Title: Synpo – synaptopodin isoform X1, Cavia porcellus

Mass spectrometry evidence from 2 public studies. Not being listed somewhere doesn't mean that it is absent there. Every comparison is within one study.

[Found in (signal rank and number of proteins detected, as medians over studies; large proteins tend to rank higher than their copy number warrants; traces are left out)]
choroid  #1400 of 6700 (1 study)
sclera  #2000 of 6100 (1 study)

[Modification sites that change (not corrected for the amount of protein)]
S132 phosphorylation (XP_003477404.1): aortic constriction plus isoproterenol heart failure vs sham control [left ventricle free wall of guinea pig hearts]: 2.2x higher (n=4)
S492 phosphorylation (XP_003477404.1): aortic constriction plus isoproterenol heart failure vs sham control [left ventricle free wall of guinea pig hearts]: 1.7x lower (n=4)
S492 phosphorylation (XP_003477404.1): SB p38 inhibitor treatment vs no inhibitor, both in aortic constriction plus isoproterenol heart failure [left ventricle free wall of guinea pig hearts]: 1.9x higher (n=4)
S527 phosphorylation (XP_003477404.1): aortic constriction plus isoproterenol heart failure vs sham control [left ventricle free wall of guinea pig hearts]: 1.5x lower (n=4)
S527 phosphorylation (XP_003477404.1): SB p38 inhibitor treatment vs no inhibitor, both in aortic constriction plus isoproterenol heart failure [left ventricle free wall of guinea pig hearts]: 1.6x higher (n=4)
S539 phosphorylation (XP_003477404.1): aortic constriction plus isoproterenol heart failure vs sham control [left ventricle free wall of guinea pig hearts]: 1.5x lower (n=4)